AK1 (Adenylate kinase isoenzyme 1) in Cavia porcellus [H0V534]

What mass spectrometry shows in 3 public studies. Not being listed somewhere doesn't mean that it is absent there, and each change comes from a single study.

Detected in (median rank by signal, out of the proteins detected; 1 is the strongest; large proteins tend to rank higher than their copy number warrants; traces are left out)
  retina	no. 470 of 6600 (1 study)
  cochlea	no. 240 of 1300 (1 study)
  choroid	no. 1000 of 6700 (1 study)
  sclera	no. 990 of 6100 (1 study)

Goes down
  aortic constriction plus isoproterenol heart failure vs sham control [left ventricle free wall of guinea pig hearts]: 1.5x (n=4)